FARSA Phenylalanine--tRNA ligase alpha subunit, Macaca mulatta

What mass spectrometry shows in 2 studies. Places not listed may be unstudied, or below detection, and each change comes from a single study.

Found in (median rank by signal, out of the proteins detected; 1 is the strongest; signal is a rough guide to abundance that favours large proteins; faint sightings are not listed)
• frontal pole	#860 of 6000 (1 study)
• supramarginal gyrus	#940 of 6200 (1 study)
• pituitary gland	#1300 of 7200 (1 study)
• superior temporal gyrus	#1200 of 6000 (1 study)
• adrenal gland	#1400 of 7100 (1 study)
• pancreas	#1200 of 5300 (1 study)
• hippocampus	#1300 of 5800 (1 study)
• hypothalamus	#1400 of 6100 (1 study)
• fallopian tube	#1400 of 6400 (1 study)
• spleen	#1400 of 6400 (1 study)
• heart	#1000 of 3300 (1 study)
• stomach	#1600 of 6600 (1 study)
• entorhinal cortex	#730 of 1300 (1 study)
• ovary	#1500 of 4400 (1 study)
• thymus	#1900 of 6800 (1 study)
• thyroid gland	#1800 of 5000 (1 study)
• aortic arch	#1700 of 4800 (1 study)
• ileocecum	#1800 of 5300 (1 study)
• kidney	#2000 of 5900 (1 study)
• cecum	#2100 of 6500 (1 study)
• uterus	#1800 of 4800 (1 study)
• duodenum	#2200 of 5900 (1 study)
• liver	#2100 of 4900 (1 study)
• lung	#2600 of 6200 (1 study)
• carotid artery	#2300 of 4500 (1 study)
• facial skin	#2000 of 3400 (1 study)
• femoral artery	#2100 of 3500 (1 study)
• skin of back	#3200 of 5300 (1 study)